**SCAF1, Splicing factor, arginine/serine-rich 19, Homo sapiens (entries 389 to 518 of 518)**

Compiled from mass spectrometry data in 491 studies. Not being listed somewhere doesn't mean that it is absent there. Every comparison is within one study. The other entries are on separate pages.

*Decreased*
- heat shock (1 h recovery) vs mock shock [NP-40-soluble proteins of human K562 cells]: 1.5x (n=3)
- heat shock (2 h recovery) vs mock shock [NP-40-soluble proteins of human K562 cells]: 1.4x (n=3)
- RUNX1 depletion vs control [RNA-crosslinked protein interphase (OOPS) from human KU812 cells]: 1.4x (n=3)
- co-culture with neural progenitor cells vs spheroids alone [human MCF-7 breast cancer cells FACS-sorted from 3D spheroids]: 1.6x (n=4)
- palbociclib (7 days) vs DMSO, in serum-containing medium [human MDA-MB-231 breast cancer cells]: 1.4x (n=2)
- palbociclib (7 days) vs DMSO, serum-free medium for the last 24 h [human MDA-MB-231 breast cancer cells]: 1.4x (n=3)
- wheldone (1 µM, 24 h) vs DMSO [human OV231 ovarian cancer cells]: 1.6x (n=3)
- VZV infection (48 h) vs uninfected [human SK-N-BE2 neuroblastoma cells]: 1.5x (n=12)
- etoposide-resistant WERI-ETOR vs parental WERI-RB1 [human WERI-RB1 retinoblastoma cells]: 2.3x (n=5)
- aging vs control [human WI-38 fibroblast cells]: 2.2x

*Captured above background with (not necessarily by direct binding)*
- StcE E447D pull-down vs unenriched lysate [StcE E447D mucin pull-downs from human Capan-2 pancreatic cancer cell lysate vs human Capan-2 pancreatic cancer cell lysate]: 16x (n=3)
- GFP-RPB1 pull-down vs blocked beads, UV-irradiated wild-type cells [GFP-Trap pull-downs from human cells expressing GFP-RPB1]: 3.3x (n=4)
- GFP-ELOF1 pull-down vs GFP alone, untreated [GFP pull-downs from chromatin-enriched fractions of human cells]: 4.1x (n=4)
- GFP-ELOF1 pull-down vs GFP alone, after UV [GFP pull-downs from chromatin-enriched fractions of human cells]: 5.2x (n=4)
- mutant GFP-ELOF1 pull-down vs GFP alone, untreated [GFP pull-downs from chromatin-enriched fractions of human cells]: 6.9x (n=4)
- mutant GFP-ELOF1 pull-down vs GFP alone, after UV [GFP pull-downs from chromatin-enriched fractions of human cells]: 14x (n=4)
- EZH2 pull-down vs IgG control [anti-EZH2 pull-downs from human DIPG007 diffuse midline glioma cells vs anti-IgG control pull-downs from human DIPG007 diffuse midline glioma cells]: 17x (n=3)
- BirA*-ALKBH5 pull-down vs BirA* alone [streptavidin BioID pull-downs from human HEK293 T-REx Flp-In cells]: 2.1x (n=3)
- BirA*-CAPAM pull-down vs BirA* alone [streptavidin BioID pull-downs from human HEK293 T-REx Flp-In cells]: 2.9x (n=3)
- BirA*-CAPAM pull-down vs NLS-BirA* [streptavidin BioID pull-downs from human HEK293 T-REx Flp-In cells]: 3x (n=3)
- ZCCHC4-GFP pull-down vs GFP alone [anti-GFP pull-downs from human HEK293 cells expressing ZCCHC4-GFP vs anti-GFP pull-downs from human HEK293 cells expressing GFP]: quantified only in ZCCHC4-GFP (n=6)
- full-length RNPS1-TurboID vs NLS-TurboID control [streptavidin pull-downs of biotinylated proteins from human HEK293 Flp-In T-REx cells expressing FLAG-TurboID constructs]: quantified only in RNPS1 full-length (n=4)
- RNPS1 C-terminal deletion-TurboID vs NLS-TurboID control [streptavidin pull-downs of biotinylated proteins from human HEK293 Flp-In T-REx cells expressing FLAG-TurboID constructs]: quantified only in RNPS1 DelC (n=4)
- RNPS1 RRM-TurboID vs NLS-TurboID control [streptavidin pull-downs of biotinylated proteins from human HEK293 Flp-In T-REx cells expressing FLAG-TurboID constructs]: quantified only in RNPS1 RRM (n=4)
- full-length RNPS1-UltraID vs NLS-UltraID control [streptavidin pull-downs of biotinylated proteins from human HEK293 Flp-In T-REx cells expressing Myc-UltraID constructs]: quantified only in RNPS1 full-length (n=4)
- ERα-Flag BAR without doxycycline vs with doxycycline (ERα-Flag silenced) [anti-Flag BAR pull-downs from human MCF7-Tet-Off cells with inducible ERα-Flag]: 4.4x (n=3)
- SRSF7-GFP pull-down vs GFP alone, both with DMSO-free untreated cells [anti-GFP pull-downs from human MDA-MB-231 cells expressing SRSF7-GFP vs anti-GFP pull-downs from human MDA-MB-231 cells expressing GFP]: 12x (n=4)
- MCL1 pull-down vs control IgG, in HUWE1 siRNA cells [immunoprecipitates from human U2OS cells]: quantified only in MCL1 IP, HUWE1 knockdown (n=3)

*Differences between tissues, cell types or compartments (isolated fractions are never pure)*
- nucleus vs cytosol, resting cells [Homo sapiens CD4+ T cells]: 6.2x higher (n=3)
- nucleus vs cytoplasm in mock-infected cells [Homo sapiens cultured cells]: quantified only in mock nucleus (n=4)
- fibroblasts vs iPSCs [Homo sapiens]: 1.4x lower (n=3)
- foreskin fibroblasts vs H9 embryonic stem cells [Homo sapiens]: 1.4x lower (n=3)
- nuclear fraction vs cytoplasmic fraction [Homo sapiens HEK293F cells]: 28x higher (n=4)
- microsomes vs cell lysate [human HEK293T cells expressing cleavable epitope-tagged SEC61b]: 2.7x higher (n=3)
- HUVECs vs iPSCs [Homo sapiens]: 2.9x lower (n=3)
- CD44-negative GLAST-negative oligodendrocyte-like cells vs CD44-positive GLAST-positive astrocyte-like cells [sorted cells of the IDH1-mutant astrocytoma-derived line LGG275 after growth factor withdrawal]: 1.5x higher (n=3)
- nucleus vs whole cell input [human neural stem cells]: 2.3x higher (n=4)
- nucleus vs cytosol [human neural stem cells]: 4.2x higher (n=4)
- hSYN1::dTomato+ neurons vs SOX2::EGFP+ progenitors at day 40 [Homo sapiens]: 1.3x higher (n=3)
- RKO cells vs iPSCs [Homo sapiens]: 2.4x lower (n=3)

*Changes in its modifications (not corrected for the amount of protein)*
- K1249 acetylation (Q9H7N4): HDAC3 knockout with catalytically inactive HDAC3 vs wild type [human HAP1 cells]: 1.3x higher (n=3)
- K943 acetylation (Q9H7N4): HDAC3 knockout with catalytically inactive HDAC3 vs wild type [human HAP1 cells]: 1.4x higher (n=3)
- S239 phosphorylation (Q9H7N4): advanced heart failure vs non-failing control [left ventricle myocardium of adult humans]: 2x higher (n=8)
- S239 phosphorylation (Q9H7N4): cisplatin for 24 h vs untreated, V5 control cells [human OVCAR5 ovarian cancer cells]: 2.3x lower (n=4)
- S239 phosphorylation (Q9H7N4): cisplatin for 24 h vs untreated, V5-CT45 cells [human OVCAR5 ovarian cancer cells]: 2.7x lower (n=4)
- S239 phosphorylation (Q9H7N4): 2 µM rosiglitazone vs solvent control [differentiated human SGBS adipocytes at day 12]: 2.5x higher (n=4)
- S239 phosphorylation (Q9H7N4): 4 days vs 0 min of differentiation [human pluripotent stem cells differentiating into cerebral organoids]: 1.6x higher (n=4)
- S239 phosphorylation (Q9H7N4): 8 days vs 0 min of differentiation [human pluripotent stem cells differentiating into cerebral organoids]: 1.6x higher (n=4)
- S239 phosphorylation (Q9H7N4): LB-100 (4 µM, 12 h) vs untreated [human SW-480 colorectal adenocarcinoma cells]: 1.7x lower (n=4)
- S453 phosphorylation (Q9H7N4): DYRK1B-SFB overexpression (doxycycline, 36 h) vs DYRK1B control line [human RPE1 epithelial cells]: 2x higher (n=2)
- S498 phosphorylation (Q9H7N4): vincristine vs untreated [human BE(2)-C MYCN-amplified neuroblastoma cells]: 3.3x lower (n=3)
- S498 phosphorylation (Q9H7N4): MRTX1257 (24 h) vs DMSO [human MIA PaCa-2 pancreatic cancer cells]: 1.4x higher (n=4)
- S498 phosphorylation (Q9H7N4): LB-100 (4 µM, 12 h) vs untreated [human SW-480 colorectal adenocarcinoma cells]: 1.8x lower (n=4)
- S498 phosphorylation (Q9H7N4): MRTX1257 (72 h) vs DMSO [human SW837 colorectal cancer cells]: 1.7x higher (n=4)
- S498 and/or S500 phosphorylation (Q9H7N4): CT45 siRNA vs control siRNA, untreated [human 59M ovarian cancer cells]: 1.7x higher (n=4)
- S500 phosphorylation (Q9H7N4): LB-100 (4 µM, 12 h) vs untreated [human SW-480 colorectal adenocarcinoma cells]: 1.8x lower (n=4)
- S548 phosphorylation (Q9H7N4): hypoxia and glucose deprivation vs normoxia and glucose-replete [human 5637 bladder cancer cells]: 1.9x lower (n=3)
- S548 phosphorylation (Q9H7N4): 30 min anti-IgM stimulation vs unstimulated, both with DMSO solvent [human BL-2 Burkitt lymphoma cells]: 1.7x lower (n=2)
- S548 phosphorylation (Q9H7N4): MRTX1257 (24 h) vs DMSO [human NCI-H358 lung cancer cells]: 1.5x lower (n=4)
- S548 phosphorylation (Q9H7N4): MRTX1257 (24 h) vs DMSO [human MIA PaCa-2 pancreatic cancer cells]: 1.4x lower (n=4)
- S548 phosphorylation (Q9H7N4): DYRK1B-SFB overexpression (doxycycline, 36 h) vs DYRK1B control line [human RPE1 epithelial cells]: 1.7x lower (n=2)
- S548 phosphorylation (Q9H7N4): DYRK1A(WT)-SFB overexpression vs parental [human RPE-1 retinal pigment epithelial cells]: 1.7x lower (n=4)
- S548 phosphorylation (Q9H7N4): kinase-dead DYRK1A(K188R)-SFB vs wild-type DYRK1A-SFB overexpression [human RPE-1 retinal pigment epithelial cells]: 1.6x higher (n=4)
- S548 phosphorylation (Q9H7N4): LB-100 (4 µM, 12 h) vs untreated [human SW-480 colorectal adenocarcinoma cells]: 1.6x lower (n=4)
- S548 and/or S552 phosphorylation (Q9H7N4): differentiated adipocytes (solvent) vs preadipocytes [differentiated human SGBS adipocytes at day 12 vs human SGBS preadipocytes]: 1.6x higher (n=4)
- S564 and/or S567 phosphorylation (Q9H7N4): 30 min anti-IgM stimulation vs unstimulated, both with DMSO solvent [human BL-2 Burkitt lymphoma cells]: 1.4x lower (n=2)
- S612 phosphorylation (Q9H7N4): 10% serum (10 min) vs untreated [human HepG2 cells]: 4.8x lower (n=4)
- S612 phosphorylation (Q9H7N4): MRTX1257 (24 h) vs DMSO [human MIA PaCa-2 pancreatic cancer cells]: 2.3x higher (n=4)
- S612 and/or S614 phosphorylation (Q9H7N4): USP7 inhibitor (4 h) vs untreated [human retinal pigment epithelial cells]: 1.4x lower (n=2)
- S612 and/or S614 phosphorylation (Q9H7N4): okadaic acid vs untreated [human retinal pigment epithelial cells]: 1.6x lower (n=3)
- S612 and/or S614 phosphorylation (Q9H7N4): kinase-dead DYRK1A(K188R)-SFB vs wild-type DYRK1A-SFB overexpression [human RPE-1 retinal pigment epithelial cells]: 1.3x lower (n=4)
- S612 and/or S614 phosphorylation (Q9H7N4): LB-100 (4 µM, 12 h) vs untreated [human SW-480 colorectal adenocarcinoma cells]: 2.2x lower (n=4)
- S614 phosphorylation (Q9H7N4): MRTX1257 (72 h) vs DMSO [human NCI-H358 lung cancer cells]: 2.8x higher (n=4)
- S614 phosphorylation (Q9H7N4): 10% serum (10 min) vs untreated [human HepG2 cells]: 4.8x lower (n=4)
- S614 phosphorylation (Q9H7N4): MRTX1257 (24 h) vs DMSO [human SW837 colorectal cancer cells]: 2.7x higher (n=4)
- S614 phosphorylation (Q9H7N4): MRTX1257 (72 h) vs DMSO [human SW837 colorectal cancer cells]: 3.1x higher (n=4)
- S640 phosphorylation (Q9H7N4): 8 days vs 0 min of differentiation [human pluripotent stem cells differentiating into cerebral organoids]: 1.4x higher (n=4)
- S670 phosphorylation (Q9H7N4): additional 10% serum (10 min) vs untreated [human SU-DHL-4 cells]: 30x higher (n=4)
- S719 phosphorylation (Q9H7N4): cisplatin for 24 h vs untreated, V5 control cells [human OVCAR5 ovarian cancer cells]: 2x higher (n=4)
- S719 phosphorylation (Q9H7N4): 8 days vs 0 min of differentiation [human pluripotent stem cells differentiating into cerebral organoids]: 1.4x higher (n=4)
- S719 phosphorylation (Q9H7N4): LB-100 (4 µM, 12 h) vs untreated [human SW-480 colorectal adenocarcinoma cells]: 1.9x lower (n=4)
- S724 phosphorylation (Q9H7N4): okadaic acid vs untreated [human retinal pigment epithelial cells]: 1.4x lower (n=3)
- S725 phosphorylation (Q9H7N4): okadaic acid vs untreated [human retinal pigment epithelial cells]: 1.5x lower (n=3)
- S725 phosphorylation (Q9H7N4): LB-100 (4 µM, 12 h) vs untreated [human SW-480 colorectal adenocarcinoma cells]: 2.1x lower (n=4)
- S734 phosphorylation (Q9H7N4): DYRK1B-SFB overexpression (doxycycline, 36 h) vs DYRK1B control line [human RPE1 epithelial cells]: 1.4x lower (n=2)
- S734 phosphorylation (Q9H7N4): 8 days vs 0 min of differentiation [human pluripotent stem cells differentiating into cerebral organoids]: 1.5x higher (n=4)
- S734 phosphorylation (Q9H7N4): LB-100 (4 µM, 12 h) vs untreated [human SW-480 colorectal adenocarcinoma cells]: 2.5x lower (n=4)
- S738 phosphorylation (Q9H7N4): DYRK1B-SFB overexpression (doxycycline, 36 h) vs DYRK1B control line [human RPE1 epithelial cells]: 1.4x lower (n=2)
- S738 phosphorylation (Q9H7N4): LB-100 (4 µM, 12 h) vs untreated [human SW-480 colorectal adenocarcinoma cells]: 2x lower (n=4)
- S759 phosphorylation (Q9H7N4): vvDD-IL2 vaccinia virus infection vs mock [human PANC-1 pancreatic carcinoma cells]: 1.4x higher (n=4)
- S872 phosphorylation (Q9H7N4): 30 min anti-IgM stimulation vs unstimulated, both with DMSO solvent [human BL-2 Burkitt lymphoma cells]: 1.4x lower (n=2)
- S872 phosphorylation (Q9H7N4): vvDD-IL2 vaccinia virus infection vs mock [human PANC-1 pancreatic carcinoma cells]: 1.3x higher (n=4)
- S872 phosphorylation (Q9H7N4): 2 µM rosiglitazone vs solvent control [differentiated human SGBS adipocytes at day 12]: 5.3x lower (n=4)
- S872 phosphorylation (Q9H7N4): differentiated adipocytes (solvent) vs preadipocytes [differentiated human SGBS adipocytes at day 12 vs human SGBS preadipocytes]: 5.1x higher (n=4)
- S872 phosphorylation (Q9H7N4): 8 days vs 0 min of differentiation [human pluripotent stem cells differentiating into cerebral organoids]: 1.3x higher (n=4)
- S874 phosphorylation (Q9H7N4): SARS-CoV-2 infection (24 h) vs mock [human A549-ACE2 cells]: 2.1x lower (n=3)
- S874 phosphorylation (Q9H7N4): RICTOR shRNA vs scrambled shRNA, both not irradiated [human ACHN kidney cancer cells with RICTOR shRNA vs human ACHN kidney cancer cells with scrambled shRNA]: 1.5x lower (n=4)
- S874 phosphorylation (Q9H7N4): 30 min anti-IgM stimulation vs unstimulated, both with DMSO solvent [human BL-2 Burkitt lymphoma cells]: 1.3x lower (n=2)
- S874 phosphorylation (Q9H7N4): cisplatin for 24 h vs untreated, V5 control cells [human OVCAR5 ovarian cancer cells]: 1.7x higher (n=4)
- S874 phosphorylation (Q9H7N4): cisplatin for 24 h vs untreated, V5-CT45 cells [human OVCAR5 ovarian cancer cells]: 1.7x higher (n=4)
- S874 phosphorylation (Q9H7N4): differentiated adipocytes (solvent) vs preadipocytes [differentiated human SGBS adipocytes at day 12 vs human SGBS preadipocytes]: 1.6x higher (n=4)
- S874 phosphorylation (Q9H7N4): 8 days vs 0 min of differentiation [human pluripotent stem cells differentiating into cerebral organoids]: 1.4x higher (n=4)
- S874 phosphorylation (Q9H7N4): LB-100 (4 µM, 12 h) vs untreated [human SW-480 colorectal adenocarcinoma cells]: 2.1x lower (n=4)
- S894 phosphorylation (Q9H7N4): vvDD-IL2 vaccinia virus infection vs mock [human PANC-1 pancreatic carcinoma cells]: 1.9x lower (n=4)
- S929 phosphorylation (Q9H7N4): Salmonella infection (30 min) vs uninfected [human HCT116 cells]: 1.7x higher (n=3)
- S929 phosphorylation (Q9H7N4): cisplatin for 24 h vs untreated, V5-CT45 cells [human OVCAR5 ovarian cancer cells]: 2.7x higher (n=4)
- S936 phosphorylation (Q9H7N4): DYRK1A(WT)-SFB overexpression vs parental [human RPE-1 retinal pigment epithelial cells]: 1.4x lower (n=4)
- S936 phosphorylation (Q9H7N4): kinase-dead DYRK1A(K188R)-SFB vs wild-type DYRK1A-SFB overexpression [human RPE-1 retinal pigment epithelial cells]: 1.4x higher (n=4)
- S965 phosphorylation (Q9H7N4): 30 min anti-IgM stimulation vs unstimulated, both with DMSO solvent [human BL-2 Burkitt lymphoma cells]: 1.4x lower (n=2)
- S965 phosphorylation (Q9H7N4): cisplatin for 24 h vs untreated, V5-CT45 cells [human OVCAR5 ovarian cancer cells]: 1.9x lower (n=4)
- S965 phosphorylation (Q9H7N4): USP7 inhibitor (2 h) vs untreated [human retinal pigment epithelial cells]: 1.4x lower (n=3)
- S965 phosphorylation (Q9H7N4): okadaic acid vs untreated [human retinal pigment epithelial cells]: 1.4x lower (n=3)
- S965 phosphorylation (Q9H7N4): DYRK1B-SFB overexpression (doxycycline, 36 h) vs DYRK1B control line [human RPE1 epithelial cells]: 1.3x lower (n=2)
- S965 phosphorylation (Q9H7N4): 2 µM rosiglitazone vs solvent control [differentiated human SGBS adipocytes at day 12]: 1.7x higher (n=4)
- S965 phosphorylation (Q9H7N4): LB-100 (4 µM, 12 h) vs untreated [human SW-480 colorectal adenocarcinoma cells]: 1.7x lower (n=4)
- S965 phosphorylation (Q9H7N4): MRTX1257 (72 h) vs DMSO [human SW837 colorectal cancer cells]: 2.1x lower (n=4)
- S992 phosphorylation (Q9H7N4): cisplatin for 24 h vs untreated, V5-CT45 cells [human OVCAR5 ovarian cancer cells]: 2.2x higher (n=4)
- T1001 phosphorylation (Q9H7N4): SARS-CoV-2 infection (24 h) vs mock [human A549-ACE2 cells]: 2.4x lower (n=3)
- T848 phosphorylation (Q9H7N4): MRTX1257 (24 h) vs DMSO [human NCI-H358 lung cancer cells]: 1.5x lower (n=4)
- T849 phosphorylation (Q9H7N4): 30 min anti-IgM stimulation vs unstimulated, both with DMSO solvent [human BL-2 Burkitt lymphoma cells]: 2.6x lower (n=2)
- T849 phosphorylation (Q9H7N4): MRTX1257 (24 h) vs DMSO [human MIA PaCa-2 pancreatic cancer cells]: 2.1x lower (n=4)
- T849 phosphorylation (Q9H7N4): vvDD-IL2 vaccinia virus infection vs mock [human PANC-1 pancreatic carcinoma cells]: 2.3x lower (n=4)
- T976 phosphorylation (Q9H7N4): okadaic acid vs untreated [human retinal pigment epithelial cells]: 1.5x lower (n=3)
- T976 phosphorylation (Q9H7N4): DYRK1B-SFB overexpression (doxycycline, 36 h) vs DYRK1B control line [human RPE1 epithelial cells]: 1.7x lower (n=2)
- T989 phosphorylation (Q9H7N4): 10% serum (10 min) vs untreated [human cardiac myocytes (HCM) in culture]: 2.1x lower (n=4)
- T989 phosphorylation (Q9H7N4): 10% serum (10 min) vs untreated [human HaCaT cells]: 3.3x lower (n=4)
- T989 phosphorylation (Q9H7N4): okadaic acid vs untreated [human retinal pigment epithelial cells]: 1.3x lower (n=3)
- T989 phosphorylation (Q9H7N4): kinase-dead DYRK1A(K188R)-SFB vs wild-type DYRK1A-SFB overexpression [human RPE-1 retinal pigment epithelial cells]: 1.3x lower (n=4)
- T989 phosphorylation (Q9H7N4): LB-100 (4 µM, 12 h) vs untreated [human SW-480 colorectal adenocarcinoma cells]: 1.5x lower (n=4)
- Y494 phosphorylation (Q9H7N4): Salmonella infection (30 min) vs uninfected [human HCT116 cells]: 2.1x lower (n=3)